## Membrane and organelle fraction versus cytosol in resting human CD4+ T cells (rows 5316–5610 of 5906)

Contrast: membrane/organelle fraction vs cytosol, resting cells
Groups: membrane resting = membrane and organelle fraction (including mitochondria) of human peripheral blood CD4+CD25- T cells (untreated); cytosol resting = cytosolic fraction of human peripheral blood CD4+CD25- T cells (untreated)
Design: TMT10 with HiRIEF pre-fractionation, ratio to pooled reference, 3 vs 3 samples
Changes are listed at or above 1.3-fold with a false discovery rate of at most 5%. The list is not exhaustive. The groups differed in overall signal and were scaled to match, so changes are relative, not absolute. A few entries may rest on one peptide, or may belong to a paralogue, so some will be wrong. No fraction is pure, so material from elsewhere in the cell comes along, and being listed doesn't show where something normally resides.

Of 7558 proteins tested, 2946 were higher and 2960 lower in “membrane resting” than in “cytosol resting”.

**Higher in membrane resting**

| Gene | Protein name | Fold | Replicates agreeing | q |
| --- | --- | --- | --- | --- |
| LENG1 | Leukocyte receptor cluster member 1 | 1.5-fold | 3/3 | 0.004 |
| PRCC | Proline-rich protein PRCC | 1.5-fold | 3/3 | 0.007 |
| RFC4 | Replication factor C subunit 4 | 1.5-fold | 3/3 | 0.008 |
| GZMM | granzyme M | 1.5-fold | 3/3 | 0.04 |
| DHX34 | Probable ATP-dependent RNA helicase DHX34 | 1.5-fold | 3/3 | 0.02 |
| KIAA0040 | Uncharacterized protein KIAA0040 | 1.5-fold | 3/3 | 0.01 |
| ASAH1 | N-acylsphingosine amidohydrolase (acid ceramidase) 1 | 1.5-fold | 3/3 | 0.007 |
| H1-10 | Histone H1.10 | 1.5-fold | 3/3 | 0.03 |
| DOCK11 | Dedicator of cytokinesis protein 11 | 1.5-fold | 3/3 | 0.008 |
| ORC5 | Origin recognition complex subunit 5 | 1.5-fold | 3/3 | 0.03 |
| ILF3 | interleukin enhancer binding factor 3 | 1.5-fold | 3/3 | 0.01 |
| RBM14 | RNA-binding protein 14 | 1.5-fold | 3/3 | 0.02 |
| SND1 | Staphylococcal nuclease domain-containing protein 1 | 1.5-fold | 3/3 | 0.005 |
| INTS1 | Integrator complex subunit 1 | 1.5-fold | 3/3 | 0.02 |
| PCGF5 | Polycomb group RING finger protein 5 | 1.5-fold | 3/3 | 0.01 |
| PEX12 | peroxisomal biogenesis factor 12 | 1.5-fold | 3/3 | 0.02 |
| RPRD2 | Regulation of nuclear pre-mRNA domain-containing protein 2 | 1.5-fold | 3/3 | 0.02 |
| ZC3H8 | zinc finger CCCH-type containing 8 | 1.5-fold | 3/3 | 0.007 |
| ZBTB21 | Zinc finger and BTB domain-containing protein 21 | 1.5-fold | 3/3 | 0.009 |
| WDFY2 | WD repeat and FYVE domain-containing protein 2 | 1.5-fold | 3/3 | 0.003 |
| RYBP | RING1 and YY1-binding protein | 1.5-fold | 3/3 | 0.02 |
| EXOSC4 | Exosome complex component RRP41 | 1.5-fold | 3/3 | 0.007 |
| TRMT1L | tRNA (guanine(27)-N(2))-dimethyltransferase | 1.5-fold | 3/3 | 0.007 |
| PRPF4 | U4/U6 small nuclear ribonucleoprotein Prp4 | 1.5-fold | 3/3 | 0.01 |
| FBXW11 | F-box/WD repeat-containing protein 11 | 1.5-fold | 3/3 | 0.01 |
| RPP38 | Ribonuclease P protein subunit p38 | 1.5-fold | 3/3 | 0.03 |
| ZMYM2 | Zinc finger MYM-type protein 2 | 1.5-fold | 3/3 | 0.03 |
| SAFB | Scaffold attachment factor B1 | 1.5-fold | 3/3 | 0.02 |
| FOXJ2 | Forkhead box protein J2 | 1.5-fold | 3/3 | 0.004 |
| SAP30BP | SAP30-binding protein | 1.5-fold | 3/3 | 0.006 |
| TCF7 | Transcription factor 7 | 1.5-fold | 3/3 | 0.01 |
| SSRP1 | FACT complex subunit SSRP1 | 1.5-fold | 3/3 | 0.006 |
| QSOX1 | Sulfhydryl oxidase 1 | 1.5-fold | 3/3 | 0.04 |
| MYSM1 | Deubiquitinase MYSM1 | 1.5-fold | 3/3 | 0.02 |
| CREBRF | CREB3 regulatory factor | 1.5-fold | 3/3 | 0.04 |
| IRF2BPL | Probable E3 ubiquitin-protein ligase IRF2BPL | 1.5-fold | 3/3 | 0.003 |
| GTF2H1 | General transcription factor IIH subunit 1 | 1.5-fold | 3/3 | 0.02 |
| RAD50 | DNA repair protein RAD50 | 1.5-fold | 3/3 | 0.006 |
| SIRT5 | NAD-dependent protein deacylase sirtuin-5, mitochondrial | 1.5-fold | 3/3 | 0.003 |
| WDR24 | GATOR2 complex protein WDR24 | 1.5-fold | 3/3 | 0.01 |
| REXO1 | RNA exonuclease 1 homolog | 1.5-fold | 3/3 | 0.02 |
| WRAP53 | Telomerase Cajal body protein 1 | 1.5-fold | 3/3 | 0.02 |
| CSNK1G2 | Casein kinase I isoform gamma-2 | 1.5-fold | 3/3 | 0.003 |
| RPP40 | Ribonuclease P protein subunit p40 | 1.5-fold | 3/3 | 0.01 |
| EXOSC3 | Exosome complex component RRP40 | 1.5-fold | 3/3 | 0.008 |
| SOX11 | Transcription factor SOX-11 | 1.5-fold | 3/3 | 0.03 |
| REST | RE1-silencing transcription factor | 1.5-fold | 3/3 | 0.02 |
| RNLS | renalase, FAD dependent amine oxidase | 1.5-fold | 3/3 | 0.02 |
| ZNF691 | Zinc finger protein 691 | 1.5-fold | 3/3 | 0.007 |
| SLC40A1 | Ferroportin | 1.5-fold | 2/2 | 0.03 |
| BICRAL | BRD4-interacting chromatin-remodeling complex-associated protein-like | 1.5-fold | 3/3 | 0.03 |
| SUPT16H | FACT complex subunit SPT16 | 1.5-fold | 3/3 | 0.006 |
| ARFGAP1 | ADP-ribosylation factor GTPase-activating protein 1 | 1.5-fold | 3/3 | 0.001 |
| RFC2 | Replication factor C subunit 2 | 1.5-fold | 3/3 | 0.01 |
| RUNX3 | Runt-related transcription factor 3 | 1.5-fold | 3/3 | 0.04 |
| USP48 | Ubiquitin carboxyl-terminal hydrolase 48 | 1.5-fold | 3/3 | 0.009 |
| HDAC2 | Histone deacetylase 2 | 1.5-fold | 3/3 | 0.02 |
| ZNF101 | Zinc finger protein 101 | 1.5-fold | 3/3 | 0.01 |
| GNL2 | Nucleolar GTP-binding protein 2 | 1.5-fold | 3/3 | 0.008 |
| TCAF2 | TRPM8 channel-associated factor 2 | 1.5-fold | 3/3 | 0.02 |
| MIS12 | Protein MIS12 homolog | 1.5-fold | 3/3 | 0.04 |
| ZBED1 | E3 SUMO-protein ligase ZBED1 | 1.5-fold | 3/3 | 0.005 |
| FAM76A | Protein FAM76A | 1.5-fold | 3/3 | 0.02 |
| NKAP | NF-kappa-B-activating protein | 1.5-fold | 3/3 | 0.02 |
| GTF3C1 | General transcription factor 3C polypeptide 1 | 1.5-fold | 3/3 | 0.02 |
| MORC2 | ATPase MORC2 | 1.5-fold | 3/3 | 0.02 |
| GABPB2 | GA binding protein transcription factor beta subunit 2 | 1.5-fold | 3/3 | 0.02 |
| PGPEP1 | pyroglutamyl-peptidase I | 1.5-fold | 2/2 | 0.02 |
| THAP1 | THAP domain-containing protein 1 | 1.5-fold | 3/3 | 0.02 |
| ZMYM4 | Zinc finger MYM-type protein 4 | 1.5-fold | 3/3 | 0.03 |
| CCDC12 | Coiled-coil domain-containing protein 12 | 1.5-fold | 3/3 | 0.01 |
| ZNF574 | Zinc finger protein 574 | 1.5-fold | 3/3 | 0.01 |
| FAM175A | family with sequence similarity 175 member A | 1.5-fold | 3/3 | 0.02 |
| DHX38 | Pre-mRNA-splicing factor ATP-dependent RNA helicase PRP16 | 1.5-fold | 3/3 | 0.009 |
| SP110 | Sp110 nuclear body protein | 1.5-fold | 3/3 | 0.03 |
| ARMCX2 | Armadillo repeat-containing X-linked protein 2 | 1.5-fold | 3/3 | 0.01 |
| CWC27 | Spliceosome-associated protein CWC27 homolog | 1.5-fold | 3/3 | 0.007 |
| NVL | Nuclear valosin-containing protein-like | 1.5-fold | 3/3 | 0.04 |
| SCAI | Protein SCAI | 1.5-fold | 3/3 | 0.03 |
| HIRIP3 | HIRA-interacting protein 3 | 1.5-fold | 3/3 | 0.003 |
| INTS4 | Integrator complex subunit 4 | 1.5-fold | 3/3 | 0.02 |
| PUM3 | Pumilio homolog 3 | 1.5-fold | 3/3 | 0.03 |
| GZMH | Granzyme H | 1.5-fold | 3/3 | 0.02 |
| ZNF512 | Zinc finger protein 512 | 1.5-fold | 3/3 | 0.02 |
| DDX5 | Probable ATP-dependent RNA helicase DDX5 | 1.5-fold | 3/3 | 0.04 |
| ZNF615 | Zinc finger protein 615 | 1.5-fold | 2/2 | 0.05 |
| TRIM27 | Zinc finger protein RFP | 1.5-fold | 3/3 | 0.02 |
| TLK2 | Serine/threonine-protein kinase tousled-like 2 | 1.5-fold | 3/3 | 0.005 |
| SETX | Probable helicase senataxin | 1.5-fold | 3/3 | 0.01 |
| INTS10 | Integrator complex subunit 10 | 1.5-fold | 3/3 | 0.02 |
| FAM111A | Serine protease FAM111A | 1.5-fold | 3/3 | 0.02 |
| ALG13 | UDP-N-acetylglucosamine transferase subunit ALG13 | 1.5-fold | 3/3 | 0.02 |
| NSMCE3 | Non-structural maintenance of chromosomes element 3 homolog | 1.5-fold | 3/3 | 0.04 |
| MFN1 | Mitofusin-1 | 1.5-fold | 3/3 | 0.02 |
| DHX35 | Probable ATP-dependent RNA helicase DHX35 | 1.5-fold | 3/3 | 0.01 |
| DAZAP1 | DAZ associated protein 1 | 1.5-fold | 3/3 | 0.02 |
| LIN9 | Protein lin-9 homolog | 1.5-fold | 3/3 | 0.03 |
| ATAD3B | ATPase family, AAA domain containing 3B | 1.5-fold | 3/3 | 0.01 |
| RAB11B | Ras-related protein Rab-11B | 1.5-fold | 3/3 | 0.003 |
| FAM241B | Protein FAM241B | 1.5-fold | 3/3 | 0.02 |
| ENSP00000489069.1 |  | 1.5-fold | 3/3 | 0.002 |
| ERCC3 | General transcription and DNA repair factor IIH helicase/translocase subunit XPB | 1.5-fold | 3/3 | 0.01 |
| ZNF593 | Zinc finger protein 593 | 1.5-fold | 3/3 | 0.01 |
| WDR83 | WD repeat domain-containing protein 83 | 1.5-fold | 3/3 | 0.01 |
| CTSG | Cathepsin G | 1.5-fold | 3/3 | 0.05 |
| PLEKHM2 | Pleckstrin homology domain-containing family M member 2 | 1.5-fold | 3/3 | 0.004 |
| TP53I11 | tumor protein p53 inducible protein 11 | 1.4-fold | 3/3 | 0.03 |
| GPATCH4 | G-patch domain containing 4 | 1.4-fold | 3/3 | 0.05 |
| AKAP8L | A-kinase anchor protein 8-like | 1.4-fold | 3/3 | 0.008 |
| C12orf43 | chromosome 12 open reading frame 43 | 1.4-fold | 3/3 | 0.02 |
| OSBPL1A | Oxysterol-binding protein-related protein 1 | 1.4-fold | 3/3 | 0.01 |
| PRTN3 | proteinase 3 | 1.4-fold | 3/3 | 0.03 |
| NFRKB | Nuclear factor related to kappa-B-binding protein | 1.4-fold | 3/3 | 0.03 |
| PPIL4 | Peptidyl-prolyl cis-trans isomerase-like 4 | 1.4-fold | 3/3 | 0.01 |
| ZBTB7B | Zinc finger and BTB domain-containing protein 7B | 1.4-fold | 3/3 | 0.04 |
| SURF6 | Surfeit locus protein 6 | 1.4-fold | 3/3 | 0.02 |
| KDM3A | Lysine-specific demethylase 3A | 1.4-fold | 3/3 | 0.01 |
| NSMCE2 | NSE2/MMS21 homolog, SMC5-SMC6 complex SUMO ligase | 1.4-fold | 3/3 | 0.03 |
| POLD2 | DNA polymerase delta subunit 2 | 1.4-fold | 3/3 | 0.02 |
| SRP19 | signal recognition particle 19kDa | 1.4-fold | 3/3 | 0.03 |
| INTS3 | Integrator complex subunit 3 | 1.4-fold | 3/3 | 0.03 |
| IFI16 | Gamma-interferon-inducible protein 16 | 1.4-fold | 3/3 | 0.03 |
| YJU2B | Probable splicing factor YJU2B | 1.4-fold | 3/3 | 0.02 |
| MAD1L1 | Mitotic spindle assembly checkpoint protein MAD1 | 1.4-fold | 3/3 | 0.02 |
| ZHX3 | Zinc fingers and homeoboxes protein 3 | 1.4-fold | 3/3 | 0.01 |
| BRIX1 | Ribosome biogenesis protein BRX1 homolog | 1.4-fold | 3/3 | 0.03 |
| C1orf198 | Uncharacterized protein C1orf198 | 1.4-fold | 3/3 | 0.01 |
| RHOF | Rho-related GTP-binding protein RhoF | 1.4-fold | 3/3 | 0.03 |
| TRIM33 | E3 ubiquitin-protein ligase TRIM33 | 1.4-fold | 3/3 | 0.01 |
| PHF8 | Histone lysine demethylase PHF8 | 1.4-fold | 3/3 | 0.02 |
| FTSJ3 | pre-rRNA 2'-O-ribose RNA methyltransferase FTSJ3 | 1.4-fold | 3/3 | 0.03 |
| NUP50 | Nuclear pore complex protein Nup50 | 1.4-fold | 3/3 | 0.02 |
| HSBP1 | Heat shock factor-binding protein 1 | 1.4-fold | 3/3 | 0.004 |
| RBM41 | RNA-binding protein 41 | 1.4-fold | 2/2 | 0.04 |
| RCL1 | RNA 3'-terminal phosphate cyclase-like protein | 1.4-fold | 3/3 | 0.04 |
| RXRA | Retinoic acid receptor RXR-alpha | 1.4-fold | 3/3 | 0.01 |
| PPP4R3A | Serine/threonine-protein phosphatase 4 regulatory subunit 3A | 1.4-fold | 3/3 | 0.002 |
| BCL9 | B-cell CLL/lymphoma 9 protein | 1.4-fold | 3/3 | 0.02 |
| THOC1 | THO complex subunit 1 | 1.4-fold | 3/3 | 0.04 |
| APTX | Aprataxin | 1.4-fold | 3/3 | 0.03 |
| DDX24 | ATP-dependent RNA helicase DDX24 | 1.4-fold | 3/3 | 0.02 |
| TAF1 | Transcription initiation factor TFIID subunit 1 | 1.4-fold | 3/3 | 0.03 |
| CPSF3 | Cleavage and polyadenylation specificity factor subunit 3 | 1.4-fold | 3/3 | 0.03 |
| C1orf21 | Uncharacterized protein C1orf21 | 1.4-fold | 3/3 | 0.01 |
| CROT | carnitine O-octanoyltransferase | 1.4-fold | 3/3 | 0.006 |
| DPY30 | Protein dpy-30 homolog | 1.4-fold | 3/3 | 0.02 |
| SNTB2 | Beta-2-syntrophin | 1.4-fold | 3/3 | 0.02 |
| SS18L1 | Calcium-responsive transactivator | 1.4-fold | 3/3 | 0.05 |

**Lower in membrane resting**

| Symbol | Description | Fold | Replicates agreeing | q |
| --- | --- | --- | --- | --- |
| RNF166 | E3 ubiquitin-protein ligase RNF166 | 1.5-fold | 3/3 | 0.003 |
| GCFC2 | Intron Large complex component GCFC2 | 1.5-fold | 3/3 | 0.001 |
| KIF1C | Kinesin-like protein KIF1C | 1.5-fold | 3/3 | 0.003 |
| CFAP20 | Cilia- and flagella-associated protein 20 | 1.5-fold | 3/3 | 0.005 |
| PTPN13 | Tyrosine-protein phosphatase non-receptor type 13 | 1.5-fold | 3/3 | 0.01 |
| PARP14 | Protein mono-ADP-ribosyltransferase PARP14 | 1.5-fold | 3/3 | 0.01 |
| CAMK1 | Calcium/calmodulin-dependent protein kinase type 1 | 1.5-fold | 3/3 | 0.006 |
| SLX9 | Ribosome biogenesis protein SLX9 homolog | 1.5-fold | 3/3 | 0.01 |
| HMGN4 | High mobility group nucleosome-binding domain-containing protein 4 | 1.5-fold | 3/3 | 0.02 |
| CSNK1E | Casein kinase I isoform epsilon | 1.5-fold | 2/2 | 0.04 |
| SBF1 | Myotubularin-related protein 5 | 1.5-fold | 3/3 | 0.002 |
| PARP9 | Protein mono-ADP-ribosyltransferase PARP9 | 1.5-fold | 3/3 | 0.004 |
| ANPEP | Aminopeptidase N | 1.5-fold | 2/2 | 0.01 |
| PARP12 | Protein mono-ADP-ribosyltransferase PARP12 | 1.5-fold | 3/3 | 0.002 |
| IGLL5 | Immunoglobulin lambda-like polypeptide 5 | 1.5-fold | 3/3 | 0.03 |
| RBM8A | RNA-binding protein 8A | 1.5-fold | 3/3 | 0.007 |
| FBXO33 | F-box only protein 33 | 1.5-fold | 2/2 | 0.007 |
| RBMS1 | RNA binding motif single stranded interacting protein 1 | 1.5-fold | 3/3 | 0.003 |
| NCAPD2 | Condensin complex subunit 1 | 1.5-fold | 3/3 | 0.006 |
| ABL1 | Tyrosine-protein kinase ABL1 | 1.5-fold | 3/3 | 0.003 |
| ENSP00000451898.1 |  | 1.5-fold | 3/3 | 0.02 |
| RPTOR | Regulatory-associated protein of mTOR | 1.5-fold | 3/3 | 0.002 |
| CTSS | Cathepsin S | 1.5-fold | 3/3 | 0.0008 |
| ARFGAP2 | ADP ribosylation factor GTPase activating protein 2 | 1.5-fold | 3/3 | 0.005 |
| DNMT3A | DNA (cytosine-5)-methyltransferase 3A | 1.5-fold | 3/3 | 0.04 |
| MANBA | mannosidase beta | 1.5-fold | 3/3 | 0.001 |
| C9orf78 | Splicing factor C9orf78 | 1.5-fold | 3/3 | 0.0009 |
| DTD2 | D-aminoacyl-tRNA deacylase 2 | 1.5-fold | 3/3 | 0.03 |
| NOB1 | RNA-binding protein NOB1 | 1.5-fold | 3/3 | 0.003 |
| EXOC6B | Exocyst complex component 6B | 1.5-fold | 3/3 | 0.001 |
| TGM2 | Protein-glutamine gamma-glutamyltransferase 2 | 1.5-fold | 2/2 | 0.03 |
| PTP4A2 | Protein tyrosine phosphatase type IVA 2 | 1.5-fold | 3/3 | 0.005 |
| ARFGAP2 | ADP-ribosylation factor GTPase-activating protein 2 | 1.5-fold | 3/3 | 0.02 |
| H2AZ1 | Histone H2A.Z | 1.5-fold | 3/3 | 0.03 |
| C17orf75 | chromosome 17 open reading frame 75 | 1.5-fold | 3/3 | 0.0008 |
| CAMSAP1 | Calmodulin-regulated spectrin-associated protein 1 | 1.5-fold | 3/3 | 0.003 |
| TTF2 | Transcription termination factor 2 | 1.5-fold | 3/3 | 0.008 |
| ARHGEF2 | Rho/Rac guanine nucleotide exchange factor 2 | 1.5-fold | 2/2 | 0.02 |
| SGSH | N-sulphoglucosamine sulphohydrolase | 1.5-fold | 3/3 | 0.002 |
| TBC1D5 | TBC1 domain family member 5 | 1.5-fold | 3/3 | 0.001 |
| PEX19 | peroxisomal biogenesis factor 19 | 1.5-fold | 3/3 | 0.006 |
| CNOT9 | CCR4-NOT transcription complex subunit 9 | 1.5-fold | 3/3 | 0.001 |
| PFKFB3 | 6-phosphofructo-2-kinase/fructose-2,6-biphosphatase 3 | 1.5-fold | 3/3 | 0.003 |
| INO80C | INO80 complex subunit C | 1.5-fold | 3/3 | 0.02 |
| ITSN2 | Intersectin-2 | 1.5-fold | 3/3 | 0.0008 |
| MICAL3 | [F-actin]-monooxygenase MICAL3 | 1.5-fold | 3/3 | 0.002 |
| SURF2 | Surfeit locus protein 2 | 1.5-fold | 3/3 | 0.003 |
| ACYP2 | Acylphosphatase-2 | 1.5-fold | 3/3 | 0.001 |
| BCCIP | BRCA2 and CDKN1A-interacting protein | 1.5-fold | 3/3 | 0.001 |
| PLEC | Plectin | 1.5-fold | 3/3 | 0.009 |
| PRIM1 | DNA primase small subunit | 1.5-fold | 3/3 | 0.002 |
| NAGA | Alpha-N-acetylgalactosaminidase | 1.5-fold | 3/3 | 0.001 |
| ASB3 | Ankyrin repeat and SOCS box protein 3 | 1.5-fold | 3/3 | 0.002 |
| FBXL12 | F-box/LRR-repeat protein 12 | 1.5-fold | 2/2 | 0.004 |
| PLP1 | proteolipid protein 1 | 1.5-fold | 2/2 | 0.03 |
| PUS7L | Pseudouridylate synthase PUS7L | 1.5-fold | 2/2 | 0.009 |
| CARNMT1 | Carnosine N-methyltransferase | 1.5-fold | 3/3 | 0.004 |
| THUMPD1 | THUMP domain-containing protein 1 | 1.5-fold | 3/3 | 0.002 |
| CTBP1 | C-terminal-binding protein 1 | 1.5-fold | 3/3 | 0.002 |
| RELCH | RAB11-binding protein RELCH | 1.5-fold | 3/3 | 0.001 |
| CYTH1 | Cytohesin-1 | 1.5-fold | 3/3 | 0.003 |
| ITFG2 | KICSTOR complex protein ITFG2 | 1.5-fold | 3/3 | 0.03 |
| EEA1 | Early endosome antigen 1 | 1.5-fold | 3/3 | 0.001 |
| MON1A | Vacuolar fusion protein MON1 homolog A | 1.5-fold | 2/2 | 0.006 |
| LPIN1 | Phosphatidate phosphatase LPIN1 | 1.5-fold | 3/3 | 0.003 |
| COPE | Coatomer subunit epsilon | 1.5-fold | 3/3 | 0.001 |
| HMGB1 | High mobility group protein B1 | 1.5-fold | 3/3 | 0.0009 |
| SRGAP2 | SLIT-ROBO Rho GTPase activating protein 2 | 1.5-fold | 3/3 | 0.001 |
| DNASE2 | Deoxyribonuclease-2-alpha | 1.5-fold | 3/3 | 0.002 |
| TRAPPC14 | Trafficking protein particle complex subunit 14 | 1.5-fold | 3/3 | 0.004 |
| NPRL3 | NPR3 like, GATOR1 complex subunit | 1.5-fold | 3/3 | 0.005 |
| DENND1C | DENN domain-containing protein 1C | 1.5-fold | 3/3 | 0.001 |
| FBXL3 | F-box/LRR-repeat protein 3 | 1.5-fold | 3/3 | 0.007 |
| SP140 | Nuclear body protein SP140 | 1.5-fold | 3/3 | 0.02 |
| CETN3 | centrin 3 | 1.5-fold | 3/3 | 0.004 |
| CTSL | Procathepsin L | 1.5-fold | 3/3 | 0.01 |
| CKAP5 | Cytoskeleton-associated protein 5 | 1.5-fold | 3/3 | 0.01 |
| ISG20 | Interferon-stimulated gene 20 kDa protein | 1.5-fold | 3/3 | 0.001 |
| NARF | Nuclear prelamin A recognition factor | 1.5-fold | 3/3 | 0.009 |
| ZFP36L2 | mRNA decay activator protein ZFP36L2 | 1.5-fold | 3/3 | 0.002 |
| MTOR | Serine/threonine-protein kinase mTOR | 1.5-fold | 3/3 | 0.001 |
| DYNLL2 | Dynein light chain 2, cytoplasmic | 1.5-fold | 3/3 | 0.008 |
| TEPSIN | TEPSIN, adaptor related protein complex 4 accessory protein | 1.5-fold | 3/3 | 0.006 |
| STAU2 | staufen double-stranded RNA binding protein 2 | 1.5-fold | 3/3 | 0.01 |
| DBR1 | Lariat debranching enzyme | 1.5-fold | 3/3 | 0.003 |
| CACUL1 | CDK2-associated and cullin domain-containing protein 1 | 1.5-fold | 3/3 | 0.01 |
| DYM | Dymeclin | 1.5-fold | 3/3 | 0.02 |
| PCMTD1 | Protein-L-isoaspartate O-methyltransferase domain-containing protein 1 | 1.5-fold | 3/3 | 0.001 |
| LYST | Lysosomal-trafficking regulator | 1.5-fold | 3/3 | 0.007 |
| PIP4K2B | Phosphatidylinositol 5-phosphate 4-kinase type-2 beta | 1.5-fold | 3/3 | 0.002 |
| MTMR1 | Phosphatidylinositol-3-phosphate phosphatase MTMR1 | 1.5-fold | 3/3 | 0.002 |
| NUDCD1 | NudC domain-containing protein 1 | 1.5-fold | 3/3 | 0.002 |
| PAPOLA | Poly(A) polymerase alpha | 1.5-fold | 3/3 | 0.004 |
| HPS6 | BLOC-2 complex member HPS6 | 1.5-fold | 3/3 | 0.006 |
| ADO | 2-aminoethanethiol dioxygenase | 1.5-fold | 3/3 | 0.002 |
| RPS6KB2 | Ribosomal protein S6 kinase beta-2 | 1.5-fold | 3/3 | 0.007 |
| DCAF10 | DDB1 and CUL4 associated factor 10 | 1.5-fold | 2/2 | 0.02 |
| HAUS7 | HAUS augmin-like complex subunit 7 | 1.5-fold | 2/2 | 0.01 |
| PSMB9 | Proteasome subunit beta type-9 | 1.5-fold | 3/3 | 0.04 |
| UMPS | Uridine 5'-monophosphate synthase | 1.5-fold | 3/3 | 0.002 |
| SLAIN2 | SLAIN motif-containing protein 2 | 1.5-fold | 3/3 | 0.01 |
| NTPCR | Cancer-related nucleoside-triphosphatase | 1.5-fold | 3/3 | 0.002 |
| CC2D1A | Coiled-coil and C2 domain-containing protein 1A | 1.5-fold | 3/3 | 0.01 |
| H2AC21 | Histone H2A type 2-B | 1.5-fold | 3/3 | 0.03 |
| CFAP97 | Cilia- and flagella-associated protein 97 | 1.5-fold | 3/3 | 0.05 |
| GABARAP | GABA type A receptor-associated protein | 1.5-fold | 3/3 | 0.002 |
| PTK2 | protein tyrosine kinase 2 | 1.5-fold | 3/3 | 0.01 |
| DTX3L | E3 ubiquitin-protein ligase DTX3L | 1.5-fold | 3/3 | 0.003 |
| SPAST | spastin | 1.5-fold | 3/3 | 0.002 |
| CNOT3 | CCR4-NOT transcription complex subunit 3 | 1.5-fold | 3/3 | 0.001 |
| ANP32B | Acidic leucine-rich nuclear phosphoprotein 32 family member B | 1.5-fold | 3/3 | 0.001 |
| HELZ2 | helicase with zinc finger 2 | 1.5-fold | 3/3 | 0.009 |
| PCYT1A | Choline-phosphate cytidylyltransferase A | 1.5-fold | 3/3 | 0.001 |
| LYPLA1 | lysophospholipase I | 1.5-fold | 3/3 | 0.007 |
| RPP21 | Ribonuclease P protein subunit p21 | 1.5-fold | 2/2 | 0.005 |
| HSPBAP1 | HSPB1-associated protein 1 | 1.4-fold | 3/3 | 0.002 |
| NEDD9 | Enhancer of filamentation 1 | 1.4-fold | 3/3 | 0.003 |
| EIF4EBP1 | Eukaryotic translation initiation factor 4E-binding protein 1 | 1.4-fold | 3/3 | 0.001 |
| SH3KBP1 | SH3 domain-containing kinase-binding protein 1 | 1.4-fold | 3/3 | 0.007 |
| AP3S1 | AP-3 complex subunit sigma-1 | 1.4-fold | 3/3 | 0.01 |
| ZNF696 | Zinc finger protein 696 | 1.4-fold | 3/3 | 0.02 |
| SCYL2 | SCY1-like protein 2 | 1.4-fold | 3/3 | 0.005 |
| POLI | polymerase (DNA) iota | 1.4-fold | 3/3 | 0.04 |
| BYSL | Bystin | 1.4-fold | 3/3 | 0.03 |
| OVCA2 | Esterase OVCA2 | 1.4-fold | 3/3 | 0.01 |
| SNRK | SNF-related serine/threonine-protein kinase | 1.4-fold | 3/3 | 0.008 |
| OGN | Mimecan | 1.4-fold | 2/2 | 0.03 |
| MYO9B | myosin IXB | 1.4-fold | 3/3 | 0.004 |
| SNAPIN | SNARE-associated protein Snapin | 1.4-fold | 3/3 | 0.004 |
| ZC3HAV1L | Zinc finger CCCH-type antiviral protein 1-like | 1.4-fold | 3/3 | 0.002 |
| TSEN34 | tRNA-splicing endonuclease subunit Sen34 | 1.4-fold | 3/3 | 0.002 |
| CSNK2A2 | Casein kinase II subunit alpha' | 1.4-fold | 3/3 | 0.004 |
| COPG2 | Coatomer subunit gamma-2 | 1.4-fold | 3/3 | 0.002 |
| TUBGCP2 | Gamma-tubulin complex component 2 | 1.4-fold | 3/3 | 0.009 |
| TRMT5 | tRNA (guanine(37)-N(1))-methyltransferase | 1.4-fold | 3/3 | 0.002 |
| TRANK1 | tetratricopeptide repeat and ankyrin repeat containing 1 | 1.4-fold | 2/2 | 0.009 |
| DCP1A | mRNA-decapping enzyme 1A | 1.4-fold | 3/3 | 0.008 |
| NIT1 | Deaminated glutathione amidase | 1.4-fold | 3/3 | 0.005 |
| FRYL | FRY like transcription coactivator | 1.4-fold | 2/2 | 0.04 |
| PIK3C3 | Phosphatidylinositol 3-kinase catalytic subunit type 3 | 1.4-fold | 3/3 | 0.001 |
| KIF2A | Kinesin-like protein KIF2A | 1.4-fold | 3/3 | 0.01 |
| ARRB2 | Beta-arrestin-2 | 1.4-fold | 3/3 | 0.006 |
| FYB | FYN binding protein | 1.4-fold | 3/3 | 0.001 |
| FAM50A | Protein FAM50A | 1.4-fold | 3/3 | 0.003 |
| TAX1BP1 | Tax1-binding protein 1 | 1.4-fold | 3/3 | 0.005 |
| DNPEP | Aspartyl aminopeptidase | 1.4-fold | 3/3 | 0.002 |
| DYRK1B | Dual specificity tyrosine-phosphorylation-regulated kinase 1B | 1.4-fold | 3/3 | 0.04 |